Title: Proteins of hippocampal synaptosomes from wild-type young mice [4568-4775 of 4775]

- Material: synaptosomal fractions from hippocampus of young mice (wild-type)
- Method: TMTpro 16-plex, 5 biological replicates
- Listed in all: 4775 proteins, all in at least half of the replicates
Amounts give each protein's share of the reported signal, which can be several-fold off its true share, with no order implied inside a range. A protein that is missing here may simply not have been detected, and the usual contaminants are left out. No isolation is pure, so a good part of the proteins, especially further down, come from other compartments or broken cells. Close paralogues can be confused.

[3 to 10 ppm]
Gene name	Name	Known location
Aasdhppt	L-aminoadipate-semialdehyde dehydrogenase-phosphopantetheinyl transferase	cytoplasm and cytosol
Abcc5	ATP-binding cassette sub-family C member 5	basolateral cell membrane and Golgi
Acp1	Low molecular weight phosphotyrosine protein phosphatase	cytoplasm
Adhfe1	Hydroxyacid-oxoacid transhydrogenase, mitochondrial	mitochondrion
Ahi1	Jouberin	cytoplasm and cytoskeleton
Akap8l	A-kinase anchor protein 8-like	nucleus and pml body
Alg11	GDP-Man:Man(3)GlcNAc(2)-PP-Dol alpha-1,2-mannosyltransferase	endoplasmic reticulum
Alyref	THO complex subunit 4	nucleus and cytoplasm
Arap2	Arf-GAP with Rho-GAP domain, ANK repeat and PH domain-containing protein 2	cytoplasm
Arl5b	ADP-ribosylation factor-like protein 5B	
Atf6b	Cyclic AMP-dependent transcription factor ATF-6 beta	endoplasmic reticulum and nucleus
Baiap3	BAI1-associated protein 3	cytoplasm and cytosol
Borcs6	BLOC-1-related complex subunit 6	lysosome
Bscl2	Seipin	endoplasmic reticulum and lipid droplet
Btbd10	BTB/POZ domain-containing protein 10	nucleus and cytoplasm
Btbd9	BTB/POZ domain-containing protein 9	
Cables1	CDK5 and ABL1 enzyme substrate 1	nucleus and cytoplasm
Ccdc8	Coiled-coil domain-containing protein 8 homolog	cytoplasm and cytoskeleton
Cdc27	Cell division cycle protein 27 homolog	nucleus and cytoplasm
Cdkal1	Threonylcarbamoyladenosine tRNA methylthiotransferase	endoplasmic reticulum
Cdkn2aip	CDKN2A-interacting protein	nucleus and nucleoplasm
Cenpv	Centromere protein V	chromosome and centromere
Cers1	Ceramide synthase 1	endoplasmic reticulum
Cfap418	Cilia- and flagella-associated protein 418	cytoplasm and photoreceptor inner segment
Cfdp1	Craniofacial development protein 1	chromosome and centromere
Cgrrf1	Cell growth regulator with RING finger domain protein 1	nucleus and endoplasmic reticulum
Chat	Choline O-acetyltransferase	
Chga	Chromogranin-A	cytoplasmic vesicle and secretory vesicle
Chmp2b	Charged multivesicular body protein 2b	cytoplasm and cytosol
Cldn12	Claudin-12	cell junction and tight junction
Cnpy2	Protein canopy homolog 2	endoplasmic reticulum
Col1a1	Collagen alpha-1(I) chain	secreted and extracellular space
Commd10	COMM domain-containing protein 10	cytoplasm and nucleus
Ctdsp1/Ctdspl	Carboxy-terminal domain RNA polymerase II polypeptide A small phosphatase 1	nucleus
Ctnnbl1	Beta-catenin-like protein 1	nucleus
Dab1	Disabled homolog 1	cytoplasm
Dcaf6	DDB1- and CUL4-associated factor 6	nucleus
Ddc	Aromatic-L-amino-acid decarboxylase	
Drd5	D(1B) dopamine receptor	cell membrane
Dync2i2	Cytoplasmic dynein 2 intermediate chain 2	cytoplasm and cytoskeleton
Ecd	Protein ecdysoneless homolog	cytoplasm and nucleus
Egln1	Egl nine homolog 1	cytoplasm and nucleus
Eloc	Elongin-C	nucleus
Ephb4	Ephrin type-B receptor 4	cell membrane
Erbb4	Receptor tyrosine-protein kinase erbB-4	cell membrane and nucleus
Esyt1	Extended synaptotagmin-1	endoplasmic reticulum and cell membrane
Fam162a	Protein FAM162A	mitochondrion
Fam98a	Protein FAM98A	
Farp2	FERM, ARHGEF and pleckstrin domain-containing protein 2	
Fem1al	Protein fem-1 homolog A-like	mitochondrion and cytoplasm
Fgf1	Fibroblast growth factor 1	secreted and cytoplasm
Flrt1	Leucine-rich repeat transmembrane protein FLRT1	cell membrane and endoplasmic reticulum
Fv1	Friend virus susceptibility protein 1	
Garem2	GRB2-associated and regulator of MAPK protein 2	
Gdpgp1	GDP-D-glucose phosphorylase 1	cytoplasm
Gla	Alpha-galactosidase A	lysosome
Glrx2	Glutaredoxin-2, mitochondrial	mitochondrion and nucleus
Gng12	Guanine nucleotide-binding protein G(I)/G(S)/G(O) subunit gamma-12	cell membrane
Gprasp2	G-protein coupled receptor-associated sorting protein 2	
Gusb	Beta-glucuronidase	lysosome and endoplasmic reticulum
Hdac4	Histone deacetylase 4	nucleus and cytoplasm
Hhatl	Protein-cysteine N-palmitoyltransferase HHAT-like protein	endoplasmic reticulum
Hspb1	Heat shock protein beta-1	cytoplasm and nucleus
Ift122	Intraflagellar transport protein 122 homolog	cell projection and cilium
Igbp1b	Immunoglobulin-binding protein 1b	cytoplasm
Irak1	Interleukin-1 receptor-associated kinase 1	cytoplasm and nucleus
Itga3	Integrin alpha-3	cell membrane and cell projection
Itgam	Integrin alpha-M	cell membrane and membrane raft
Kcnb2	Potassium voltage-gated channel subfamily B member 2	cell membrane and perikaryon
Kcnk2	Potassium channel subfamily K member 2	cell membrane and cell projection
Kif1c	Kinesin-like protein KIF1C	cytoplasm and cytoskeleton
Klhl3	Kelch-like protein 3	cytoplasm and cytosol
Lair1	Leukocyte-associated immunoglobulin-like receptor 1	cell membrane
Lamb2	Laminin subunit beta-2	secreted and extracellular space
Larp4	La-related protein 4	cytoplasm and stress granule
Lrch1	Leucine-rich repeat and calponin homology domain-containing protein 1	cytoplasm
Lrfn2	Leucine-rich repeat and fibronectin type-III domain-containing protein 2	membrane and synapse
Lrrc1	Leucine-rich repeat-containing protein 1	cytoplasm and membrane
Lrrc14	Leucine-rich repeat-containing protein 14	cytoplasm
Map3k7	Mitogen-activated protein kinase kinase kinase 7	cytoplasm and cell membrane
Map4k2	Mitogen-activated protein kinase kinase kinase kinase 2	cytoplasm and basolateral cell membrane
Mapk14	Mitogen-activated protein kinase 14	cytoplasm and nucleus
Mapk4/Mapk3/Mapk1	Mitogen-activated protein kinase 4	cytoplasm and nucleus
Mblac1	Metallo-beta-lactamase domain-containing protein 1	cytoplasm and cytosol
Minpp1	Multiple inositol polyphosphate phosphatase 1	endoplasmic reticulum and secreted
Mrpl24	Large ribosomal subunit protein uL24m	mitochondrion
Mrps35	Small ribosomal subunit protein mS35	mitochondrion
Mta1	Metastasis-associated protein MTA1	nucleus and cytoplasm
Mtco1	Cytochrome c oxidase subunit 1	mitochondrion
Mtmr3	Phosphatidylinositol-3,5-bisphosphate 3-phosphatase MTMR3	cytoplasm and cytosol
Naa10	N-alpha-acetyltransferase 10	cytoplasm and nucleus
Naaa	N-acylethanolamine-hydrolyzing acid amidase	lysosome and membrane
Ncbp2	Nuclear cap-binding protein subunit 2	nucleus and cytoplasm
Ndufb9	NADH dehydrogenase [ubiquinone] 1 beta subcomplex subunit 9	mitochondrion
Notch2/Notch1	Neurogenic locus notch homolog protein 2	cell membrane and nucleus
Nrsn1	Neurensin-1	membrane and cell projection
Nsun4	5-cytosine rRNA methyltransferase NSUN4	mitochondrion
Nt5c1a	Cytosolic 5'-nucleotidase 1A	cytoplasm
Nubp1	Cytosolic Fe-S cluster assembly factor NUBP1	cytoplasm and nucleus
Nup133	Nuclear pore complex protein Nup133	nucleus and nuclear pore complex
Nup62	Nuclear pore glycoprotein p62	nucleus and nuclear pore complex
Papss2	Bifunctional 3'-phosphoadenosine 5'-phosphosulfate synthase 2	
Pbdc1	Protein PBDC1	
Pdcl3	Phosducin-like protein 3	cytoplasm and perinuclear region
Phactr3	Phosphatase and actin regulator 3	nucleus
Plcd3	1-phosphatidylinositol 4,5-bisphosphate phosphodiesterase delta-3	membrane and cytoplasm
Polr2h	DNA-directed RNA polymerases I, II, and III subunit RPABC3	nucleus and nucleolus
Ppp1r11	E3 ubiquitin-protein ligase PPP1R11	
Ppp4r2	Serine/threonine-protein phosphatase 4 regulatory subunit 2	cytoplasm and cytoskeleton
Prmt3	Protein arginine N-methyltransferase 3	cytoplasm and cytosol
Prpf8	Pre-mRNA-processing-splicing factor 8	nucleus
Ptms	Parathymosin	
Rab3d	Ras-related protein Rab-3D	cell membrane
Rhobtb2	Rho-related BTB domain-containing protein 2	
Rnf121	E3 ubiquitin ligase Rnf121	endoplasmic reticulum
Rps10	Small ribosomal subunit protein eS10	cytoplasm and nucleus
Rps6ka3	Ribosomal protein S6 kinase alpha-3	nucleus and cytoplasm
Rps6ka4	Ribosomal protein S6 kinase alpha-4	nucleus
Rraga	Ras-related GTP-binding protein A	cytoplasm and nucleus
Samd4b	Protein Smaug homolog 2	cytoplasm and nucleus
Sanbr	SANT and BTB domain regulator of class switch recombination	
Scn4b	Sodium channel regulatory subunit beta-4	cell membrane
Scpep1	Retinoid-inducible serine carboxypeptidase	secreted
Sema4g	Semaphorin-4G	cell membrane
Sema6a/Sema6d	Semaphorin-6A	cell membrane
Sike1	Suppressor of IKBKE 1	cytoplasm
Sil1	Nucleotide exchange factor SIL1	endoplasmic reticulum
Slc16a2	Monocarboxylate transporter 8	cell membrane and apical cell membrane
Slc18a2	Synaptic vesicular amine transporter	cytoplasmic vesicle and secretory vesicle
Slc22a17	Solute carrier family 22 member 17	cell membrane and vacuole
Slit2	Slit homolog 2 protein	secreted
Smap	Small acidic protein	
Smarcal1	SWI/SNF-related matrix-associated actin-dependent regulator of chromatin subfamily A-like protein 1	nucleus
Smg1	Serine/threonine-protein kinase SMG1	nucleus and cytoplasm
Smim13	Small integral membrane protein 13	membrane
Sowahc	Ankyrin repeat domain-containing protein SOWAHC	
Sppl2b	Signal peptide peptidase-like 2B	cell membrane and Golgi
Spred3	Sprouty-related, EVH1 domain-containing protein 3	cell membrane
Srsf1	Serine/arginine-rich splicing factor 1	cytoplasm and nucleus
Ssx2ip	Afadin- and alpha-actinin-binding protein	cell junction and adherens junction
Stard10	START domain-containing protein 10	cell projection and cilium
Stat1	Signal transducer and activator of transcription 1	cytoplasm and nucleus
Stub1	E3 ubiquitin-protein ligase CHIP	cytoplasm and nucleus
Stx2	Syntaxin-2	membrane
Stx3	Syntaxin-3	membrane and photoreceptor inner segment
Sugct	Succinyl-CoA:glutarate CoA-transferase	mitochondrion
Syap1	Synapse-associated protein 1	cytoplasm and perinuclear region
Tab1	TGF-beta-activated kinase 1 and MAP3K7-binding protein 1	cytoplasm and cytosol
Tbc1d10a	TBC1 domain family member 10A	cell projection and microvillus
Tbc1d23	TBC1 domain family member 23	Golgi and cytoplasmic vesicle
Tbc1d4	TBC1 domain family member 4	cytoplasm
Tbc1d7	TBC1 domain family member 7	lysosome and cytoplasmic vesicle
Tdrd3	Tudor domain-containing protein 3	cytoplasm and nucleus
Tmem151a	Transmembrane protein 151A	endoplasmic reticulum and cell projection
Tmem230	Transmembrane protein 230	membrane and cytoplasmic vesicle
Tmem62	Transmembrane protein 62	membrane
Tmtc3	Protein O-mannosyl-transferase TMTC3	membrane and endoplasmic reticulum
Tnfaip8	Tumor necrosis factor alpha-induced protein 8	cytoplasm
Togaram1	TOG array regulator of axonemal microtubules protein 1	cell projection and cilium
Tp53bp2	Apoptosis-stimulating of p53 protein 2	cytoplasm and perinuclear region
Traf6	TNF receptor-associated factor 6	cytoplasm and cell cortex
Tspoap1	Peripheral-type benzodiazepine receptor-associated protein 1	cytoplasm and mitochondrion
Ttc33	Tetratricopeptide repeat protein 33	
Ugdh	UDP-glucose 6-dehydrogenase	
Uprt	Uracil phosphoribosyltransferase homolog	cytoplasm and nucleus
Usp39	Ubiquitin carboxyl-terminal hydrolase 39	nucleus
Vav1	Proto-oncogene vav	
Zdhhc6	Palmitoyltransferase ZDHHC6	endoplasmic reticulum
Zfand2b	AN1-type zinc finger protein 2B	endoplasmic reticulum
Zfyve16	Zinc finger FYVE domain-containing protein 16	cytoplasm and early endosome membrane
Zfyve27	Protrudin	recycling endosome membrane and endoplasmic reticulum

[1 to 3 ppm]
Gene	Description	Known location
Abcd4	Lysosomal cobalamin transporter ABCD4	endoplasmic reticulum and lysosome
Adpgk	ADP-dependent glucokinase	secreted
Anxa1	Annexin A1	nucleus and cytoplasm
Ap5b1	AP-5 complex subunit beta-1	
Arhgap45	Rho GTPase-activating protein 45	cytoplasm and cell projection
Atg4c	Cysteine protease ATG4C	cytoplasm
Cdh22	Cadherin-22	cell membrane
Cmtr1	Cap-specific mRNA (nucleoside-2'-O-)-methyltransferase 1	nucleus
Dnajc18	DnaJ homolog subfamily C member 18	endoplasmic reticulum
Echdc2	Enoyl-CoA hydratase domain-containing protein 2, mitochondrial	mitochondrion
Fam117b	Protein FAM117B	
Fyb1	FYN-binding protein 1	cytoplasm and nucleus
Jak2	Tyrosine-protein kinase JAK2	endomembrane system and cytoplasm
Nphp1	Nephrocystin-1	cell junction and adherens junction
Nuak1	NUAK family SNF1-like kinase 1	nucleus and cytoplasm
Nudt7	Peroxisomal coenzyme A diphosphatase NUDT7	peroxisome
Pea15	Astrocytic phosphoprotein PEA-15	cytoplasm
Pkia	cAMP-dependent protein kinase inhibitor alpha	
Ppil4	Peptidyl-prolyl cis-trans isomerase-like 4	nucleus
Ppp1r3g	Protein phosphatase 1 regulatory subunit 3G	
Psmb8	Proteasome subunit beta type-8	cytoplasm and nucleus
Rcn1	Reticulocalbin-1	endoplasmic reticulum
Sesn3	Sestrin-3	cytoplasm
Sfxn2	Sideroflexin-2	mitochondrion
Slc39a11	Zinc transporter ZIP11	cell membrane and nucleus
Smg8	Nonsense-mediated mRNA decay factor SMG8	
Snx19	Sorting nexin-19	early endosome membrane and cytoplasmic vesicle membrane
Spg11	Spatacsin	cytoplasm and cytosol
Srsf5	Serine/arginine-rich splicing factor 5	nucleus
Tatdn1	Deoxyribonuclease TATDN1	nucleus
Tcaf1	TRPM8 channel-associated factor 1	cell membrane
Tm9sf1	Transmembrane 9 superfamily member 1	lysosome and cytoplasmic vesicle
Tmem222	Transmembrane protein 222	membrane and cell projection
Tmem266	Transmembrane protein 266	cell projection and dendrite
Unc13c	Protein unc-13 homolog C	cytoplasm and membrane
Unc5d	Netrin receptor UNC5D	cell membrane
Xrcc5	X-ray repair cross-complementing protein 5	nucleus and nucleolus